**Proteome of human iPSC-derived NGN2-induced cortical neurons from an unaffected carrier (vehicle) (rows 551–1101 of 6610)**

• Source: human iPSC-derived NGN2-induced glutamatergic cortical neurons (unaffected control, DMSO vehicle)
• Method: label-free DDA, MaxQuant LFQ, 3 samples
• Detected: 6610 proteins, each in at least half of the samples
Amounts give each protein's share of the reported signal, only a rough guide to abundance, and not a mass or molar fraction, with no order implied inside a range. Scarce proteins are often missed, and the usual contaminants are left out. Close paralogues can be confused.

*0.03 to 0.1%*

| Symbol | Protein name |
| --- | --- |
| ANK2 | Ankyrin-2 |
| ARPC1A | Actin-related protein 2/3 complex subunit 1A |
| ATP6V1E1 | V-type proton ATPase subunit E 1 |
| CACYBP | Calcyclin-binding protein |
| CHGA | Chromogranin-A |
| ECH1 | Delta(3,5)-Delta(2,4)-dienoyl-CoA isomerase, mitochondrial |
| IGF2BP3 | Insulin-like growth factor 2 mRNA-binding protein 3 |
| IRGQ | Immunity-related GTPase family Q protein |
| KPNB1 | Importin subunit beta-1 |
| NLN | Neurolysin, mitochondrial |
| OXCT1 | Succinyl-CoA:3-ketoacid coenzyme A transferase 1, mitochondrial |
| PABPC1/PABPC3 | Polyadenylate-binding protein 1 |
| PPFIA1 | Liprin-alpha-1 |
| RAB3A | Ras-related protein Rab-3A |
| RPS23 | Small ribosomal subunit protein uS12 |
| SHTN1 | Shootin-1 |
| TBCD | Tubulin-specific chaperone D |
| UQCRFS1/UQCRFS1P1 | Cytochrome b-c1 complex subunit Rieske, mitochondrial |
| WDR6 | tRNA (34-2'-O)-methyltransferase regulator WDR6 |

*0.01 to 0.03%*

| Symbol | Name |
| --- | --- |
| ACADM | Medium-chain specific acyl-CoA dehydrogenase, mitochondrial |
| ACP2 | Lysosomal acid phosphatase |
| ACTN4 | Alpha-actinin-4 |
| ACTR1B | Beta-centractin |
| ADD2 | Beta-adducin |
| ADRM1 | Proteasomal ubiquitin receptor ADRM1 |
| AGK | Acylglycerol kinase, mitochondrial |
| AGRN | Agrin |
| AHSA1 | Activator of 90 kDa heat shock protein ATPase homolog 1 |
| AIMP2 | Aminoacyl tRNA synthase complex-interacting multifunctional protein 2 |
| AK1 | Adenylate kinase isoenzyme 1 |
| AKAP9 | A-kinase anchor protein 9 |
| AKR1A1 | Aldo-keto reductase family 1 member A1 |
| ALG1 | Chitobiosyldiphosphodolichol beta-mannosyltransferase |
| ANKRD35 | Ankyrin repeat domain-containing protein 35 |
| ANP32B | Acidic leucine-rich nuclear phosphoprotein 32 family member B |
| ANP32E | Acidic leucine-rich nuclear phosphoprotein 32 family member E |
| AP2A1 | AP-2 complex subunit alpha-1 |
| AP2A2 | AP-2 complex subunit alpha-2 |
| AP2M1 | AP-2 complex subunit mu |
| AP3D1 | AP-3 complex subunit delta-1 |
| ARF5 | ADP-ribosylation factor 5 |
| ARFGEF1 | Brefeldin A-inhibited guanine nucleotide-exchange protein 1 |
| ARL3 | ADP-ribosylation factor-like protein 3 |
| ARL6IP1 | ADP-ribosylation factor-like protein 6-interacting protein 1 |
| ARL6IP5 | PRA1 family protein 3 |
| ARPC4 | Actin-related protein 2/3 complex subunit 4 |
| ARPC5 | Actin-related protein 2/3 complex subunit 5 |
| ARPP19 | cAMP-regulated phosphoprotein 19 |
| ASAH1 | Acid ceramidase |
| ATAT1 | Alpha-tubulin N-acetyltransferase 1 |
| ATIC | Bifunctional purine biosynthesis protein ATIC |
| ATP13A1 | Endoplasmic reticulum transmembrane helix translocase |
| ATP1B3 | Sodium/potassium-transporting ATPase subunit beta-3 |
| ATP2A2 | Sarcoplasmic/endoplasmic reticulum calcium ATPase 2 |
| ATP5MF | ATP synthase F(0) complex subunit f, mitochondrial |
| ATP6AP1 | V-type proton ATPase subunit S1 |
| ATP6V0A1 | V-type proton ATPase 116 kDa subunit a 1 |
| ATP6V0D1 | V-type proton ATPase subunit d 1 |
| ATP6V1C1 | V-type proton ATPase subunit C 1 |
| ATP6V1G1 | V-type proton ATPase subunit G 1 |
| ATP6V1H | V-type proton ATPase subunit H |
| ATXN10 | Ataxin-10 |
| BANF1 | Barrier-to-autointegration factor |
| BCAT1 | Branched-chain-amino-acid aminotransferase, cytosolic |
| BLMH | Bleomycin hydrolase |
| BSG | Basigin |
| BTN2A1 | Butyrophilin subfamily 2 member A1 |
| BUB3 | Mitotic checkpoint protein BUB3 |
| BZW1 | eIF5-mimic protein 2 |
| CADM1 | Cell adhesion molecule 1 |
| CADM3 | Cell adhesion molecule 3 |
| CADPS | Calcium-dependent secretion activator 1 |
| CAMK2G | Calcium/calmodulin-dependent protein kinase type II subunit gamma |
| CAPRIN1 | Caprin-1 |
| CARHSP1 | Calcium-regulated heat-stable protein 1 |
| CARM1 | Histone-arginine methyltransferase CARM1 |
| CASP3 | Caspase-3 |
| CBR1 | Carbonyl reductase [NADPH] 1 |
| CBX1 | Chromobox protein homolog 1 |
| CBX3 | Chromobox protein homolog 3 |
| CBX5 | Chromobox protein homolog 5 |
| CD200 | OX-2 membrane glycoprotein |
| CD276 | CD276 antigen |
| CD47 | Leukocyte surface antigen CD47 |
| CD63 | CD63 antigen |
| CD81 | CD81 antigen |
| CDC37 | Hsp90 co-chaperone Cdc37 |
| CDH2 | Cadherin-2 |
| CDS2 | Phosphatidate cytidylyltransferase 2 |
| CDV3 | Protein CDV3 homolog |
| CEND1 | Cell cycle exit and neuronal differentiation protein 1 |
| CHCHD3 | MICOS complex subunit MIC19 |
| CHD4 | Chromodomain-helicase-DNA-binding protein 4 |
| CHMP4B | Charged multivesicular body protein 4b |
| CHMP5 | Charged multivesicular body protein 5 |
| CIRBP | Cold-inducible RNA-binding protein |
| CISD2 | CDGSH iron-sulfur domain-containing protein 2 |
| CIT | Citron Rho-interacting kinase |
| CKAP4 | Cytoskeleton-associated protein 4 |
| CKAP5 | Cytoskeleton-associated protein 5 |
| CKMT1A | Creatine kinase U-type, mitochondrial |
| CLTA | Clathrin light chain A |
| CLTB | Clathrin light chain B |
| CLTCL1 | Clathrin heavy chain 2 |
| CMAS | N-acylneuraminate cytidylyltransferase |
| CMPK1 | UMP-CMP kinase |
| CNN3 | Calponin-3 |
| CNP | 2',3'-cyclic-nucleotide 3'-phosphodiesterase |
| CNPY2 | Protein canopy homolog 2 |
| CNTFR | Ciliary neurotrophic factor receptor subunit alpha |
| CNTN1 | Contactin-1 |
| COPA | Coatomer subunit alpha |
| COPB2 | Coatomer subunit beta' |
| COPG1 | Coatomer subunit gamma-1 |
| COPG2 | Coatomer subunit gamma-2 |
| COPS3 | COP9 signalosome complex subunit 3 |
| COPZ1 | Coatomer subunit zeta-1 |
| CORO1A | Coronin-1A |
| CORO7 | Coronin-7 |
| COX17 | Cytochrome c oxidase copper chaperone |
| COX6B1 | Cytochrome c oxidase subunit 6B1 |
| COX6C | Cytochrome c oxidase subunit 6C |
| COX7A2 | Cytochrome c oxidase subunit 7A2, mitochondrial |
| CPE | Carboxypeptidase E |
| CPLX2 | Complexin-2 |
| CSDE1 | Cold shock domain-containing protein E1 |
| CSNK2A1/CSNK2A3 | Casein kinase II subunit alpha |
| CSNK2B | Casein kinase II subunit beta |
| CSTB | Cystatin-B |
| CTNNB1 | Catenin beta-1 |
| CTSC | Dipeptidyl peptidase 1 |
| CTTN | Src substrate cortactin |
| CUX1 | Homeobox protein cut-like 1 |
| CXADR | Coxsackievirus and adenovirus receptor |
| CYC1 | Cytochrome c1, heme protein, mitochondrial |
| CYFIP2 | Cytoplasmic FMR1-interacting protein 2 |
| DAAM1 | Disheveled-associated activator of morphogenesis 1 |
| DAD1 | Dolichyl-diphosphooligosaccharide--protein glycosyltransferase subunit DAD1 |
| DARS1 | Aspartate--tRNA ligase, cytoplasmic |
| DBI | Acyl-CoA-binding protein |
| DCTN1 | Dynactin subunit 1 |
| DCTN2 | Dynactin subunit 2 |
| DDB1 | DNA damage-binding protein 1 |
| DDX1 | ATP-dependent RNA helicase DDX1 |
| DECR1 | 2,4-dienoyl-CoA reductase [(3E)-enoyl-CoA-producing], mitochondrial |
| DENR | Density-regulated protein |
| DHCR24 | Delta(24)-sterol reductase |
| DHRS7 | Dehydrogenase/reductase SDR family member 7 |
| DNAH8 | Dynein axonemal heavy chain 8 |
| DNAJA1 | DnaJ homolog subfamily A member 1 |
| DNAJA2 | DnaJ homolog subfamily A member 2 |
| DNAJB11 | DnaJ homolog subfamily B member 11 |
| DNM1L | Dynamin-1-like protein |
| DNM3 | Dynamin-3 |
| DOCK7 | Dedicator of cytokinesis protein 7 |
| DPP3 | Dipeptidyl peptidase 3 |
| DTD1 | D-aminoacyl-tRNA deacylase 1 |
| DYNC1LI1 | Cytoplasmic dynein 1 light intermediate chain 1 |
| DYNC1LI2 | Cytoplasmic dynein 1 light intermediate chain 2 |
| DYNLT1 | Dynein light chain Tctex-type 1 |
| EEF1E1 | Eukaryotic translation elongation factor 1 epsilon-1 |
| EHD1 | EH domain-containing protein 1 |
| EIF1 | Eukaryotic translation initiation factor 1 |
| EIF2S1 | Eukaryotic translation initiation factor 2 subunit 1 |
| EIF3J | Eukaryotic translation initiation factor 3 subunit J |
| EIF4A3 | Eukaryotic initiation factor 4A-III |
| EIF4H | Eukaryotic translation initiation factor 4H |
| EIF6 | Eukaryotic translation initiation factor 6 |
| ELAVL2 | ELAV-like protein 2 |
| ELOB | Elongin-B |
| ELOC | Elongin-C |
| EMSY | BRCA2-interacting transcriptional repressor EMSY |
| EPB41L1 | Band 4.1-like protein 1 |
| EPRS1 | Bifunctional glutamate/proline--tRNA ligase |
| ERLIN2 | Erlin-2 |
| ERP44 | Endoplasmic reticulum resident protein 44 |
| ETFB | Electron transfer flavoprotein subunit beta |
| EWSR1 | RNA-binding protein EWS |
| EZR | Ezrin |
| FABP7 | Fatty acid-binding protein, brain |
| FAU | Ubiquitin-like FUBI-ribosomal protein eS30 fusion protein |
| FGF13 | Fibroblast growth factor 13 |
| FGFBP3 | Fibroblast growth factor-binding protein 3 |
| FH | Fumarate hydratase, mitochondrial |
| FKBP2 | Peptidyl-prolyl cis-trans isomerase FKBP2 |
| FLNA | Filamin-A |
| FLNB | Filamin-B |
| FN1 | Fibronectin |
| FUBP1 | Far upstream element-binding protein 1 |
| FXYD6 | FXYD domain-containing ion transport regulator 6 |
| FXYD7 | FXYD domain-containing ion transport regulator 7 |
| G3BP2 | Ras GTPase-activating protein-binding protein 2 |
| GAA | Lysosomal alpha-glucosidase |
| GABARAPL2 | Gamma-aminobutyric acid receptor-associated protein-like 2 |
| GATD3 | Glutamine amidotransferase-like class 1 domain-containing protein 3, mitochondrial |
| GDAP1 | Ganglioside-induced differentiation-associated protein 1 |
| GDAP1L1 | Ganglioside-induced differentiation-associated protein 1-like 1 |
| GGH | Gamma-glutamyl hydrolase |
| GLG1 | Golgi apparatus protein 1 |
| GLO1 | Lactoylglutathione lyase |
| GLOD4 | Glyoxalase domain-containing protein 4 |
| GLS | Glutaminase kidney isoform, mitochondrial |
| GMFB | Glia maturation factor beta |
| GNAI3 | Guanine nucleotide-binding protein G(i) subunit alpha-3 |
| GNAQ | Guanine nucleotide-binding protein G(q) subunit alpha |
| GNAS | Guanine nucleotide-binding protein G(s) subunit alpha isoforms short |
| GNS | N-acetylglucosamine-6-sulfatase |
| GPC1 | Glypican-1 |
| GPRIN1 | G protein-regulated inducer of neurite outgrowth 1 |
| GRB2 | Growth factor receptor-bound protein 2 |
| GRHPR | Glyoxylate reductase/hydroxypyruvate reductase |
| GSK3B | Glycogen synthase kinase-3 beta |
| GSPT1 | Eukaryotic peptide chain release factor GTP-binding subunit ERF3A |
| H1-2 | Histone H1.2 |
| H2AZ2/H2AZ1 | Histone H2A.V |
| HADHA | Trifunctional enzyme subunit alpha, mitochondrial |
| HADHB | Trifunctional enzyme subunit beta, mitochondrial |
| HAGH | Hydroxyacylglutathione hydrolase, mitochondrial |
| HARS1 | Histidine--tRNA ligase, cytoplasmic |
| HDGF | Hepatoma-derived growth factor |
| HDGFL3 | Hepatoma-derived growth factor-related protein 3 |
| HMGCS1 | Hydroxymethylglutaryl-CoA synthase, cytoplasmic |
| HNRNPAB | Heterogeneous nuclear ribonucleoprotein A/B |
| HNRNPF | Heterogeneous nuclear ribonucleoprotein F |
| HNRNPH2 | Heterogeneous nuclear ribonucleoprotein H2 |
| HNRNPUL1 | Heterogeneous nuclear ribonucleoprotein U-like protein 1 |
| HNRNPUL2 | Heterogeneous nuclear ribonucleoprotein U-like protein 2 |
| HP1BP3 | Heterochromatin protein 1-binding protein 3 |
| HPCAL1 | Hippocalcin-like protein 1 |
| HSBP1 | Heat shock factor-binding protein 1 |
| HSDL1 | Inactive hydroxysteroid dehydrogenase-like protein 1 |
| HSPH1 | Heat shock protein 105 kDa |
| IDI1 | Isopentenyl-diphosphate Delta-isomerase 1 |
| IMPA1 | Inositol monophosphatase 1 |
| IPO5 | Importin-5 |
| IPO9 | Importin-9 |
| JUP | Junction plakoglobin |
| KAT6A | Histone acetyltransferase KAT6A |
| KHSRP | Far upstream element-binding protein 2 |
| KIAA1549 | UPF0606 protein KIAA1549 |
| KIF21A | Kinesin-like protein KIF21A |
| KIF2A | Kinesin-like protein KIF2A |
| KIF3B | Kinesin-like protein KIF3B |
| KPNA3 | Importin subunit alpha-4 |
| KPNA4 | Importin subunit alpha-3 |
| KRT8 | Keratin, type II cytoskeletal 8 |
| KTN1 | Kinectin |
| LARS1 | Leucine--tRNA ligase, cytoplasmic |
| LETM1 | Mitochondrial proton/calcium exchanger protein |
| LIN28A | Protein lin-28 homolog A |
| LIN7C | Protein lin-7 homolog C |
| LMAN1 | Protein ERGIC-53 |
| LMNB1 | Lamin-B1 |
| LRRC47 | Leucine-rich repeat-containing protein 47 |
| LRRC59 | Leucine-rich repeat-containing protein 59 |
| LSAMP | Limbic system-associated membrane protein |
| LSM2 | U6 snRNA-associated Sm-like protein LSm2 |
| LSM7 | U6 snRNA-associated Sm-like protein LSm7 |
| LY6H | Lymphocyte antigen 6H |
| LYPLA2 | Acyl-protein thioesterase 2 |
| MACROH2A2 | Core histone macro-H2A.2 |
| MAP2K1 | Dual specificity mitogen-activated protein kinase kinase 1 |
| MAPK1 | Mitogen-activated protein kinase 1 |
| MAPK1IP1L | MAPK-interacting and spindle-stabilizing protein-like |
| MAPRE3 | Microtubule-associated protein RP/EB family member 3 |
| MARK3 | MAP/microtubule affinity-regulating kinase 3 |
| MARS1 | Methionine--tRNA ligase, cytoplasmic |
| MCFD2 | Multiple coagulation factor deficiency protein 2 |
| ME2 | NAD-dependent malic enzyme, mitochondrial |
| MESD | LRP chaperone MESD |
| MGST3 | Glutathione S-transferase 3, mitochondrial |
| MICOS10 | MICOS complex subunit MIC10 |
| MOB4 | MOB-like protein phocein |
| MRPL12 | Large ribosomal subunit protein bL12m |
| MSN | Moesin |
| MXRA7 | Matrix-remodeling-associated protein 7 |
| MYDGF | Myeloid-derived growth factor |
| MYH14 | Myosin-14 |
| MYO1B | Unconventional myosin-Ib |
| MYO5A | Unconventional myosin-Va |
| NADK2 | NAD kinase 2, mitochondrial |
| NAP1L1 | Nucleosome assembly protein 1-like 1 |
| NAP1L4 | Nucleosome assembly protein 1-like 4 |
| NAPB | Beta-soluble NSF attachment protein |
| NARS1 | Asparagine--tRNA ligase, cytoplasmic |
| NCALD | Neurocalcin-delta |
| NCAM2 | Neural cell adhesion molecule 2 |
| NDRG4 | Protein NDRG4 |
| NDUFA10 | NADH dehydrogenase [ubiquinone] 1 alpha subcomplex subunit 10, mitochondrial |
| NDUFA12 | NADH dehydrogenase [ubiquinone] 1 alpha subcomplex subunit 12 |
| NDUFA4 | Cytochrome c oxidase subunit NDUFA4 |
| NDUFA5 | NADH dehydrogenase [ubiquinone] 1 alpha subcomplex subunit 5 |
| NDUFA9 | NADH dehydrogenase [ubiquinone] 1 alpha subcomplex subunit 9, mitochondrial |
| NDUFAB1 | Acyl carrier protein, mitochondrial |
| NDUFB10 | NADH dehydrogenase [ubiquinone] 1 beta subcomplex subunit 10 |
| NDUFB11 | NADH dehydrogenase [ubiquinone] 1 beta subcomplex subunit 11, mitochondrial |
| NDUFB3 | NADH dehydrogenase [ubiquinone] 1 beta subcomplex subunit 3 |
| NDUFS1 | NADH-ubiquinone oxidoreductase 75 kDa subunit, mitochondrial |
| NDUFS2 | NADH dehydrogenase [ubiquinone] iron-sulfur protein 2, mitochondrial |
| NDUFS6 | NADH dehydrogenase [ubiquinone] iron-sulfur protein 6, mitochondrial |
| NECAB2 | N-terminal EF-hand calcium-binding protein 2 |
| NES | Nestin |
| NIPSNAP3A | Protein NipSnap homolog 3A |
| NNT | NAD(P) transhydrogenase, mitochondrial |
| NOMO2 | BOS complex subunit NOMO2 |
| NOP56 | Nucleolar protein 56 |
| NPEPPS | Puromycin-sensitive aminopeptidase |
| NSF | Vesicle-fusing ATPase |
| NSFL1C | NSFL1 cofactor p47 |
| NUCB1 | Nucleobindin-1 |
| NUDC | Nuclear migration protein nudC |
| NUDT21 | Cleavage and polyadenylation specificity factor subunit 5 |
| NUDT3 | Diphosphoinositol polyphosphate phosphohydrolase 1 |
| OGA | Protein O-GlcNAcase |
| OGT | UDP-N-acetylglucosamine--peptide N-acetylglucosaminyltransferase 110 kDa subunit |
| OLA1 | Obg-like ATPase 1 |
| OPA1 | Dynamin-like GTPase OPA1, mitochondrial |
| OTUB1 | Ubiquitin thioesterase OTUB1 |
| OXSR1 | Serine/threonine-protein kinase OSR1 |
| PA2G4 | Proliferation-associated protein 2G4 |
| PAICS | Bifunctional phosphoribosylaminoimidazole carboxylase/phosphoribosylaminoimidazole succinocarboxamide synthetase |
| PAK2 | Serine/threonine-protein kinase PAK 2 |
| PALM2AKAP2 | PALM2-AKAP2 fusion protein |
| PARP1 | Poly [ADP-ribose] polymerase 1 |
| PCSK1N | ProSAAS |
| PCYOX1 | Prenylcysteine oxidase 1 |
| PDAP1 | 28 kDa heat- and acid-stable phosphoprotein |
| PDHA1 | Pyruvate dehydrogenase E1 component subunit alpha, somatic form, mitochondrial |
| PEA15 | Astrocytic phosphoprotein PEA-15 |
| PEPD | Xaa-Pro dipeptidase |
| PFDN1 | Prefoldin subunit 1 |
| PFDN2 | Prefoldin subunit 2 |
| PFDN4 | Prefoldin subunit 4 |
| PFDN5 | Prefoldin subunit 5 |
| PFDN6 | Prefoldin subunit 6 |
| PGM2L1 | Glucose 1,6-bisphosphate synthase |
| PHGDH | D-3-phosphoglycerate dehydrogenase |
| PIN1 | Peptidyl-prolyl cis-trans isomerase NIMA-interacting 1 |
| PITPNB | Phosphatidylinositol transfer protein beta isoform |
| PLBD2 | Putative phospholipase B-like 2 |
| PLEC | Plectin |
| PLXNA1 | Plexin-A1 |
| PLXNA4 | Plexin-A4 |
| POSTN | Periostin |
| PPIP5K1 | Inositol hexakisphosphate and diphosphoinositol-pentakisphosphate kinase 1 |
| PPM1B | Protein phosphatase 1B |
| PPP1CA | Serine/threonine-protein phosphatase PP1-alpha catalytic subunit |
| PPP1R12A | Protein phosphatase 1 regulatory subunit 12A |
| PPP1R14B | Protein phosphatase 1 regulatory subunit 14B |
| PPP1R1C | Protein phosphatase 1 regulatory subunit 1C |
| PPP1R7 | Protein phosphatase 1 regulatory subunit 7 |
| PPP3R1 | Calcineurin subunit B type 1 |
| PPT1 | Palmitoyl-protein thioesterase 1 |
| PRAF2 | PRA1 family protein 2 |
| PRDX4 | Peroxiredoxin-4 |
| PREP | Prolyl endopeptidase |
| PRKACA | cAMP-dependent protein kinase catalytic subunit alpha |
| PRKAR2A | cAMP-dependent protein kinase type II-alpha regulatory subunit |
| PRKAR2B | cAMP-dependent protein kinase type II-beta regulatory subunit |
| PRKDC | DNA-dependent protein kinase catalytic subunit |
| PRKRA | Interferon-inducible double-stranded RNA-dependent protein kinase activator A |
| PRPF19 | Pre-mRNA-processing factor 19 |
| PRPS1 | Ribose-phosphate pyrophosphokinase 1 |
| PRXL2A | Peroxiredoxin-like 2A |
| PSIP1 | PC4 and SFRS1-interacting protein |
| PSMA1 | Proteasome subunit alpha type-1 |
| PSMA2 | Proteasome subunit alpha type-2 |
| PSMA3 | Proteasome subunit alpha type-3 |
| PSMA4 | Proteasome subunit alpha type-4 |
| PSMB1 | Proteasome subunit beta type-1 |
| PSMB2 | Proteasome subunit beta type-2 |
| PSMB3 | Proteasome subunit beta type-3 |
| PSMB4 | Proteasome subunit beta type-4 |
| PSMB5 | Proteasome subunit beta type-5 |
| PSMC1 | 26S proteasome regulatory subunit 4 |
| PSMC2 | 26S proteasome regulatory subunit 7 |
| PSMC3 | 26S proteasome regulatory subunit 6A |
| PSMC4 | 26S proteasome regulatory subunit 6B |
| PSMC5 | 26S proteasome regulatory subunit 8 |
| PSMC6 | 26S proteasome regulatory subunit 10B |
| PSMD1 | 26S proteasome non-ATPase regulatory subunit 1 |
| PSMD11 | 26S proteasome non-ATPase regulatory subunit 11 |
| PSMD12 | 26S proteasome non-ATPase regulatory subunit 12 |
| PSMD13 | 26S proteasome non-ATPase regulatory subunit 13 |
| PSMD14 | 26S proteasome non-ATPase regulatory subunit 14 |
| PSMD2 | 26S proteasome non-ATPase regulatory subunit 2 |
| PSMD3 | 26S proteasome non-ATPase regulatory subunit 3 |
| PSMD4 | 26S proteasome non-ATPase regulatory subunit 4 |
| PSMD6 | 26S proteasome non-ATPase regulatory subunit 6 |
| PSMD7 | 26S proteasome non-ATPase regulatory subunit 7 |
| PSMD8 | 26S proteasome non-ATPase regulatory subunit 8 |
| PSME1 | Proteasome activator complex subunit 1 |
| PSPC1 | Paraspeckle component 1 |
| PTPN1 | Tyrosine-protein phosphatase non-receptor type 1 |
| RAB1B | Ras-related protein Rab-1B |
| RAB3C | Ras-related protein Rab-3C |
| RAB5C | Ras-related protein Rab-5C |
| RALY | RNA-binding protein Raly |
| RANBP2 | E3 SUMO-protein ligase RanBP2 |
| RAP1B | Ras-related protein Rap-1b |
| RAP2C | Ras-related protein Rap-2c |
| RARS1 | Arginine--tRNA ligase, cytoplasmic |
| RBBP4 | Histone-binding protein RBBP4 |
| RBM14 | RNA-binding protein 14 |
| RDH11 | Retinol dehydrogenase 11 |
| REEP1 | Receptor expression-enhancing protein 1 |
| RHOC | Rho-related GTP-binding protein RhoC |
| RNH1 | Ribonuclease inhibitor |
| RPL10 | Large ribosomal subunit protein uL16 |
| RPL19 | Large ribosomal subunit protein eL19 |
| RPL24 | Large ribosomal subunit protein eL24 |
| RPL27A | Large ribosomal subunit protein uL15 |
| RPL30 | Large ribosomal subunit protein eL30 |
| RPL31 | Large ribosomal subunit protein eL31 |
| RPL32 | Large ribosomal subunit protein eL32 |
| RPL34 | Large ribosomal subunit protein eL34 |
| RPL35A | Large ribosomal subunit protein eL33 |
| RPL36AL | Ribosomal protein eL42-like |
| RPL37A | Large ribosomal subunit protein eL43 |
| RPL8 | Large ribosomal subunit protein uL2 |
| RPP40 | Ribonuclease P protein subunit p40 |
| RPS15 | Small ribosomal subunit protein uS19 |
| RPS21 | Small ribosomal subunit protein eS21 |
| RPS24 | Small ribosomal subunit protein eS24 |
| RPS28 | Small ribosomal subunit protein eS28 |
| RPS6KA3 | Ribosomal protein S6 kinase alpha-3 |
| RSF1 | Remodeling and spacing factor 1 |
| RTCB | RNA-splicing ligase RtcB homolog |
| RTRAF | RNA transcription, translation and transport factor protein |
| RUVBL1 | RuvB-like 1 |
| RUVBL2 | RuvB-like 2 |
| S100A13 | Protein S100-A13 |
| SAMM50 | Sorting and assembly machinery component 50 homolog |
| SAP18 | Histone deacetylase complex subunit SAP18 |
| SAR1A | Small COPII coat GTPase SAR1A |
| SARNP | SAP domain-containing ribonucleoprotein |
| SCAMP1 | Secretory carrier-associated membrane protein 1 |
| SCG2 | Secretogranin-2 |
| SCG3 | Secretogranin-3 |
| SDCBP | Syntenin-1 |
| SDHA | Succinate dehydrogenase [ubiquinone] flavoprotein subunit, mitochondrial |
| SEC13 | Protein SEC13 homolog |
| SEC22B | Vesicle-trafficking protein SEC22b |
| SEC61G | Protein transport protein Sec61 subunit gamma |
| SEPTIN11 | Septin-11 |
| SEPTIN2 | Septin-2 |
| SEPTIN6 | Septin-6 |
| SEPTIN9 | Septin-9 |
| SERBP1 | SERPINE1 mRNA-binding protein 1 |
| SFXN1 | Sideroflexin-1 |
| SGTA | Small glutamine-rich tetratricopeptide repeat-containing protein alpha |
| SH3BGRL2 | SH3 domain-binding glutamic acid-rich-like protein 2 |
| SHMT2 | Serine hydroxymethyltransferase, mitochondrial |
| SIRT2 | NAD-dependent protein deacetylase sirtuin-2 |
| SKIC3 | Superkiller complex protein 3 |
| SKP1 | S-phase kinase-associated protein 1 |
| SLC25A13 | Electrogenic aspartate/glutamate antiporter SLC25A13, mitochondrial |
| SLC25A24 | Mitochondrial adenyl nucleotide antiporter SLC25A24 |
| SLC25A25 | Mitochondrial adenyl nucleotide antiporter SLC25A25 |
| SLC25A4 | ADP/ATP translocase 1 |
| SLC3A2 | Amino acid transporter heavy chain SLC3A2 |
| SLTM | SAFB-like transcription modulator |
| SMAD2 | Mothers against decapentaplegic homolog 2 |
| SMAP1 | Stromal membrane-associated protein 1 |
| SMS | Spermine synthase |
| SNAP25 | Synaptosomal-associated protein 25 |
| SNAP29 | Synaptosomal-associated protein 29 |
| SND1 | Staphylococcal nuclease domain-containing protein 1 |
| SNRPD2 | Small nuclear ribonucleoprotein Sm D2 |
| SNRPD3 | Small nuclear ribonucleoprotein Sm D3 |
| SNX30 | Sorting nexin-30 |
| SOD2 | Superoxide dismutase [Mn], mitochondrial |
| SPCS2 | Signal peptidase complex subunit 2 |
| SPCS3 | Signal peptidase complex subunit 3 |
| SPOCK1 | Testican-1 |
| SPOCK2 | Testican-2 |
| SRI | Sorcin |
| SRP9 | Signal recognition particle 9 kDa protein |
| SRSF2 | Serine/arginine-rich splicing factor 2 |
| SRSF4 | Serine/arginine-rich splicing factor 4 |
| SRSF7 | Serine/arginine-rich splicing factor 7 |
| SSR1 | Translocon-associated protein subunit alpha |
| SSR4 | Translocon-associated protein subunit delta |
| STOML2 | Stomatin-like protein 2, mitochondrial |
| STRAP | Serine-threonine kinase receptor-associated protein |
| STX12 | Syntaxin-12 |
| STX1B | Syntaxin-1B |
| STX7 | Syntaxin-7 |
| SUB1 | Activated RNA polymerase II transcriptional coactivator p15 |
| SUCLA2 | Succinate--CoA ligase [ADP-forming] subunit beta, mitochondrial |
| SUCLG1 | Succinate--CoA ligase [ADP/GDP-forming] subunit alpha, mitochondrial |
| SUGP2 | SURP and G-patch domain-containing protein 2 |
| SUGT1 | Protein SGT1 homolog |
| SURF4 | Surfeit locus protein 4 |
| TAF15 | TATA-binding protein-associated factor 2N |
| TARS1 | Threonine--tRNA ligase 1, cytoplasmic |
| TES | Testin |
| TFG | Protein TFG |
| TGFBI | Transforming growth factor-beta-induced protein ig-h3 |
| THY1 | Thy-1 membrane glycoprotein |
| TIPRL | TIP41-like protein |
| TLN2 | Talin-2 |
| TMEM33 | Transmembrane protein 33 |
| TMEM97 | Sigma intracellular receptor 2 |
| TMOD2 | Tropomodulin-2 |
| TMX1 | Thioredoxin-related transmembrane protein 1 |
| TMX4 | Thioredoxin-related transmembrane protein 4 |
| TOMM20 | Mitochondrial import receptor subunit TOM20 homolog |
| TOMM22 | Mitochondrial import receptor subunit TOM22 homolog |
| TOMM34 | Mitochondrial import receptor subunit TOM34 |
| TOMM40 | Mitochondrial import receptor subunit TOM40 homolog |
| TOMM6 | Mitochondrial import receptor subunit TOM6 homolog |
| TOMM70 | Mitochondrial import receptor subunit TOM70 |
| TPD52 | Tumor protein D52 |
| TPD52L2 | Tumor protein D54 |
| TRAP1 | Heat shock protein 75 kDa, mitochondrial |
| TRIM2 | Tripartite motif-containing protein 2 |
| TSC22D1 | TSC22 domain family protein 1 |
| TSNAX | Translin-associated protein X |
| TTYH2 | Protein tweety homolog 2 |
| TXNDC17 | Thioredoxin domain-containing protein 17 |
| TXNDC5 | Thioredoxin domain-containing protein 5 |
| TXNRD1 | Thioredoxin reductase 1, cytoplasmic |
| U2AF2 | Splicing factor U2AF 65 kDa subunit |
| UBA2 | SUMO-activating enzyme subunit 2 |
| UBE2L3/UBE2L5 | Ubiquitin-conjugating enzyme E2 L3 |
| UBE2M | NEDD8-conjugating enzyme Ubc12 |
| UBE2V1 | Ubiquitin-conjugating enzyme E2 variant 1 |
| UBQLN2 | Ubiquilin-2 |
| UGGT1 | UDP-glucose:glycoprotein glucosyltransferase 1 |
| UQCRB | Cytochrome b-c1 complex subunit 7 |
| UQCRH/UQCRHL | Cytochrome b-c1 complex subunit 6, mitochondrial |
| USP14 | Ubiquitin carboxyl-terminal hydrolase 14 |
| VAPA | Vesicle-associated membrane protein-associated protein A |
| VAPB | Vesicle-associated membrane protein-associated protein B/C |
| VARS1 | Valine--tRNA ligase |
| VBP1 | Prefoldin subunit 3 |
| VCL | Vinculin |
| VPS29 | Vacuolar protein sorting-associated protein 29 |
| VPS35 | Vacuolar protein sorting-associated protein 35 |
| WARS1 | Tryptophan--tRNA ligase, cytoplasmic |
| WDR44 | WD repeat-containing protein 44 |
| WIPF2 | WAS/WASL-interacting protein family member 2 |
| XPNPEP1 | Xaa-Pro aminopeptidase 1 |
| XPO1 | Exportin-1 |
| YARS1 | Tyrosine--tRNA ligase, cytoplasmic |
| YKT6 | Synaptobrevin homolog YKT6 |
| YY1 | Transcriptional repressor protein YY1 |
| ZC2HC1A | Zinc finger C2HC domain-containing protein 1A |
| ZNF428 | Zinc finger protein 428 |
| ZZEF1 | Zinc finger ZZ-type and EF-hand domain-containing protein 1 |